## Arabidopsis thaliana ADP-glucose pyrophosphorylase family protein (KJC1)

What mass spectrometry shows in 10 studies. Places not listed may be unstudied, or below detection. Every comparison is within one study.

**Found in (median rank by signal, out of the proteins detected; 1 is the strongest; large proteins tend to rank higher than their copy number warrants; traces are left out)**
* rosette: #810 of 1600 (1 study)
* seed: #1800 of 7800 (1 study)
* leaf: #1100 of 1800 (6 studies, 620 to 1300)

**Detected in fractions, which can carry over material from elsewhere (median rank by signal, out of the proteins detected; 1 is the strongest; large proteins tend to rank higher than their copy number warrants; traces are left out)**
* cell suspension culture, soluble fraction: #1100 of 6000 (1 study)
* seed, polysomes: #1700 of 6400 (1 study)

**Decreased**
* seeds of Arabidopsis thaliana accession Cvi-0 vs seeds of Arabidopsis thaliana accession Col-0 | Cvi-0 vs Col-0, imbibed seeds, monosomal fraction | 2.5x (n=3)
* seeds of Arabidopsis thaliana accession Cvi-0 vs seeds of Arabidopsis thaliana accession Col-0 | Cvi-0 vs Col-0, imbibed seeds, polysomal fraction | 2.6x (n=3)